Title: EOG090X04UV 26S proteasome non-ATPase regulatory subunit 12, Daphnia magna

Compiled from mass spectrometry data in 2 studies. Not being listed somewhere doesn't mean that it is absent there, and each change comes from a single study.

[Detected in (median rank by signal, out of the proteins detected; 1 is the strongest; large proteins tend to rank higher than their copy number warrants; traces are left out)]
gut — #1000 of 5000 (1 study)
whole body — #1400 of 4400 (1 study)
whole organism — #1100 of 2300 (1 study)